**Streptomyces albus SSHG_03019 ABC transporter ATP-binding protein [D6BBZ2]**

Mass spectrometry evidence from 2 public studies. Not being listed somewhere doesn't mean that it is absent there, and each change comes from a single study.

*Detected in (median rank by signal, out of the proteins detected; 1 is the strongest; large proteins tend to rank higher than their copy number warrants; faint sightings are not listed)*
  cultured cells	no. 1100 of 1800 (2 studies, 700 to 1400)

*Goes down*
  engineered strain QD31 vs control strain — Streptomyces albus cells — 8.1-fold (n=3)
  1 copy of CYP119 vs control strain without CYP119 — Streptomyces albus cultures grown in test tubes for 1 day — 5.3-fold (n=6)
  3 copies of CYP119 vs control strain without CYP119 — Streptomyces albus cultures grown in test tubes for 1 day — 6.4-fold (n=6)